**Homo sapiens TTR (Transthyretin) (entries 1 to 188 of 377)**

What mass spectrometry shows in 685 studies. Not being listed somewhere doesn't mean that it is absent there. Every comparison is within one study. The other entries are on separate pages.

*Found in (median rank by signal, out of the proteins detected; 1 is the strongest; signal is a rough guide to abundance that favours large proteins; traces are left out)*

* aqueous humor | #9 of 700 (7 studies, 4 to 22)
* cerebrospinal fluid | #10 of 680 (34 studies, middle half 4 to 23)
* gingival crevicular fluid (Homo sapiens with microbial community) | #34 of 2500 (1 study)
* feces | #18 of 610 (1 study)
* seroma fluid | #11 of 210 (1 study)
* pancreatic islets | #57 of 5200 (2 studies, 29 to 85)
* follicular fluid | #22 of 590 (2 studies, 10 to 33)
* dental pulp | #27 of 870 (1 study)
* vertebra bone marrow | #72 of 5400 (1 study)
* dorsal subventricular zone | #28 of 770 (1 study)
* mural thrombus | #45 of 1700 (1 study)
* skull bone marrow | #77 of 4300 (1 study)
* drain fluid | #45 of 1500 (1 study)
* vitreous humor | #29 of 600 (4 studies, 3 to 48)
* melanoma tumor | #62 of 2700 (1 study)
* blood | #41 of 950 (3 studies, 33 to 790)
* aortic valve | #83 of 3800 (1 study)
* articular cartilage | #86 of 3800 (2 studies, 53 to 120)
* bronchoalveolar lavage fluid (Homo sapiens with Severe acute respiratory syndrome coronavirus 2) | #39 of 720 (1 study)
* femoral artery | #91 of 3600 (1 study)
* exhaled breath condensate | #26 of 270 (1 study)
* skeletal muscle interstitial fluid | #31 of 380 (1 study)
* liver metastasis | #140 of 7000 (1 study)
* wound fluid | #45 of 750 (1 study)
* bronchoalveolar lavage fluid | #73 of 1800 (5 studies, 64 to 230)
* cerebellar cortex | #48 of 790 (1 study)
* dental plaque (microbial community with Homo sapiens) | #85 of 2500 (1 study)
* amniotic fluid cells | #74 of 1800 (3 studies, 12 to 1800)
* medial ganglionic eminence | #50 of 760 (1 study)
* IVF culture medium | #17 of 88 (1 study)
* blood serum | #32 of 310 (37 studies, middle half 19 to 56)
* surgical drain fluid | #75 of 1700 (1 study)
* exhaled breath condensate (Homo sapiens with Mycobacterium tuberculosis) | #29 of 240 (1 study)
* tumor interstitial fluid | #88 of 2200 (1 study)
* lateral ganglionic eminence | #53 of 770 (1 study)
* platelet-rich fibrin | #26 of 180 (1 study)
* pelvis bone marrow | #150 of 5500 (1 study)
* cerebellar white matter | #61 of 890 (1 study)
* blood plasma | #38 of 320 (78 studies, middle half 21 to 57)
* peritoneum | #40 of 320 (1 study)
* paraganglioma | #130 of 3500 (1 study)
* carotid atherosclerotic plaque | #130 of 3000 (2 studies, 44 to 210)
* tear fluid | #130 of 3000 (5 studies, 72 to 170)
* subplate | #69 of 830 (1 study)
* mitral valve | #110 of 1900 (2 studies, 81 to 130)
* frontal lobe | #140 of 3000 (1 study)
* synovial fluid | #45 of 310 (3 studies, 11 to 46)
* intervertebral disc | #72 of 750 (2 studies, 47 to 96)
* inner limiting membrane | #69 of 670 (1 study)
* muscle-tendon tissue | #150 of 3000 (1 study)
* sonicate fluid | #120 of 1900 (2 studies, 83 to 160)
* stool | #54 of 370 (1 study)
* glomeruli | #180 of 3800 (2 studies, 140 to 220)
* abdominal aorta | #71 of 600 (1 study)
* lymph node | #140 of 2000 (1 study)
* glioblastoma tumor | #180 of 3100 (1 study)
* municipal wastewater influent (microbial community with Homo sapiens) | #300 of 9000 (1 study)
* skull | #200 of 4200 (2 studies, 120 to 290)
* striatum | #92 of 840 (1 study)
* cord blood plasma | #39 of 150 (1 study)
* gingival crevicular fluid | #97 of 880 (1 study)
* feces (microbial community with Homo sapiens) | #48 of 220 (4 studies, 12 to 610)
* coronary artery | #100 of 880 (1 study)
* breast | #160 of 2300 (6 studies, 97 to 850)
* neural retina | #98 of 810 (1 study)
* mammary gland | #110 of 950 (1 study)
* spinal cord | #100 of 820 (1 study)
* kidney | #190 of 2700 (10 studies, middle half 170 to 370)
* inner foreskin | #89 of 580 (1 study)
* stool microbiome (microbial community with Homo sapiens) | #99 of 720 (1 study)
* semen | #130 of 1300 (2 studies, 53 to 210)
* lymph node perfusate | #150 of 1500 (1 study)
* carotid artery | #140 of 1300 (2 studies, 110 to 160)
* vagina (microbial community with Homo sapiens) | #89 of 520 (1 study)
* outer foreskin | #100 of 600 (1 study)
* gingiva | #160 of 1400 (1 study)
* thyroid gland | #270 of 4000 (3 studies, 170 to 770)
* vertebra | #320 of 5700 (1 study)
* visceral adipose tissue | #200 of 2300 (3 studies, 85 to 280)
* right atrial appendage | #270 of 3900 (1 study)
* subcutaneous adipose tissue | #240 of 3100 (4 studies, 130 to 340)
* epiretinal membrane | #150 of 1200 (1 study)
* sural nerve | #140 of 920 (1 study)
* pelvis | #350 of 5400 (1 study)
* breast milk | #100 of 460 (1 study)
* dental calculus (microbial community with Homo sapiens) | #45 of 90 (2 studies, 43 to 47)
* nasal secretions | #180 of 1400 (1 study)
* infrarenal aorta | #240 of 2300 (1 study)
* lymph | #79 of 250 (1 study)
* right ventricle myocardium | #260 of 2600 (1 study)
* skin | #220 of 2000 (15 studies, middle half 110 to 360)
* ileum | #300 of 3500 (1 study)
* pancreatic tumor | #380 of 5100 (4 studies, 270 to 440)
* bile | #240 of 2000 (2 studies, 92 to 380)
* kidney cortex | #430 of 6200 (1 study)
* outer annulus fibrosus | #220 of 1500 (1 study)
* medulloblastoma tumor | #510 of 8300 (1 study)
* meninges | #300 of 2800 (2 studies, 200 to 400)
* colon submucosa/wall | #320 of 3000 (1 study)
* saliva | #160 of 740 (13 studies, middle half 95 to 250)
* right atrium | #440 of 5200 (2 studies, 260 to 620)
* urine | #170 of 730 (15 studies, middle half 94 to 260)
* head and neck squamous cell carcinoma tumor | #600 of 9200 (1 study)
* left ventricle myocardium | #260 of 1700 (2 studies, 190 to 340)
* heart | #380 of 3500 (4 studies, 1 to 1500)
* tooth dentine | #73 of 120 (1 study)
* adrenal medulla | #330 of 2400 (1 study)
* exocrine pancreas parenchyma | #340 of 2500 (1 study)
* kidney tubules | #500 of 5000 (1 study)
* cerebrospinal fluid (Homo sapiens with Streptococcus pneumoniae) | #90 of 160 (1 study)
* kidney tubulointerstitium | #580 of 6800 (1 study)
* trigeminal ganglion | #340 of 2300 (1 study)
* pancreatic neuroendocrine neoplasm | #600 of 7000 (1 study)
* glioblastoma | #330 of 2000 (4 studies, 300 to 580)
* uterine fluid | #370 of 2400 (1 study)
* meningioma | #250 of 1100 (3 studies, 170 to 560)
* jejunal mucosa | #610 of 6400 (1 study)
* left ventricle | #540 of 5000 (5 studies, 260 to 870)
* type 2 skeletal muscle fibers | #340 of 1900 (1 study)
* platelets | #440 of 3300 (6 studies, 130 to 880)
* sputum | #240 of 960 (5 studies, 41 to 300)
* intervertebral disc (Homo sapiens with Mycobacterium tuberculosis) | #300 of 1400 (1 study)
* dermal interstitial fluid | #290 of 1300 (1 study)
* white blood cells | #370 of 2100 (2 studies, 240 to 510)
* type 1 skeletal muscle fibers | #360 of 1900 (1 study)
* dermis | #380 of 1800 (2 studies, 340 to 420)
* interventricular septum | #670 of 5400 (1 study)
* lung | #520 of 3200 (10 studies, middle half 250 to 980)
* blood plasma (Homo sapiens with Severe acute respiratory syndrome coronavirus 2) | #160 of 290 (1 study)
* thoracic aorta | #760 of 6800 (1 study)
* colorectal tumor | #590 of 4000 (5 studies, 440 to 1100)
* vertebral bone marrow | #260 of 760 (1 study)
* lung tumor | #650 of 4700 (5 studies, 260 to 2200)
* lens capsule | #240 of 680 (2 studies, 200 to 290)
* anterior lens capsule | #700 of 5500 (1 study)
* left atrium | #690 of 5300 (1 study)
* prostate | #480 of 2500 (4 studies, 220 to 1900)
* urinary bladder | #530 of 3100 (2 studies, 260 to 810)
* pancreas | #580 of 3600 (6 studies, 560 to 2400)
* cervix | #210 of 460 (1 study)
* synovial membrane | #830 of 7000 (1 study)
* saliva (microbial community with Homo sapiens) | #340 of 1100 (1 study)
* colon mucosa | #630 of 3700 (4 studies, 290 to 780)
* soleus muscle | #710 of 4700 (2 studies, 410 to 1000)
* left atrial appendage | #490 of 2200 (1 study)
* anus | #530 of 2600 (1 study)
* red blood cells | #280 of 710 (2 studies)
* heart left ventricle | #590 of 3100 (5 studies, 270 to 1600)
* placenta | #430 of 1600 (3 studies, 160 to 1000)
* tear fluid and conjunctival cells | #360 of 1100 (1 study)
* temporal artery | #700 of 4200 (1 study)
* occipital artery | #700 of 4200 (1 study)
* medulloblastoma | #960 of 7700 (2 studies, 490 to 1400)
* glomerulus | #470 of 1800 (5 studies, 380 to 600)
* gut microbiome (microbial community with Homo sapiens) | #310 of 790 (1 study)
* skeletal muscle fibers | #520 of 2200 (7 studies, 300 to 790)
* lens | #360 of 980 (1 study)
* uterosacral ligament | #340 of 870 (1 study)
* hepatocyte spheroids | #660 of 3200 (3 studies, 190 to 710)
* oral squamous cell carcinoma | #820 of 4600 (1 study)
* gastric tumor stroma | #480 of 1500 (1 study)
* rectal cancer | #810 of 4000 (1 study)
* liver | #890 of 4700 (19 studies, middle half 610 to 1400)
* motor cortex | #720 of 3000 (1 study)
* olfactory mucosa | #760 of 3300 (1 study)
* high-grade glioma | #780 of 3500 (2 studies, 760 to 800)
* skeletal muscle | #620 of 2100 (16 studies, middle half 400 to 820)
* ovarian tumor | #1100 of 7300 (3 studies, 200 to 1900)
* kidney stone | #280 of 400 (1 study)
* brain | #1100 of 5700 (2 studies, 960 to 1200)
* teratoma | #820 of 3400 (1 study)
* melanoma | #1100 of 6100 (2 studies, 470 to 1700)
* myocardium | #760 of 2800 (1 study)
* lung adenocarcinoma | #1000 of 4800 (2 studies, 630 to 1400)
* pancreatic stroma | #650 of 2000 (1 study)
* breast tumor | #800 of 2900 (7 studies, 120 to 880)
* ovarian carcinoma | #1000 of 4400 (1 study)
* upper respiratory tract swabs (Homo sapiens with Severe acute respiratory syndrome coronavirus 2) | #540 of 1200 (1 study)
* naive T cells | #1200 of 5400 (1 study)
* mature scar | #600 of 1400 (1 study)
* thrombus | #780 of 2300 (1 study)
* adrenal gland | #1300 of 6300 (3 studies, 470 to 1700)
* colon | #1100 of 4300 (6 studies, 120 to 1600)
* hippocampus | #1100 of 4100 (3 studies, 980 to 2000)
* bile duct | #880 of 2800 (2 studies, 330 to 1400)
* tubulointerstitium | #600 of 1300 (1 study)
* chorionic villi | #660 of 1500 (1 study)
* fibroblastic foci | #760 of 2000 (2 studies, 480 to 1100)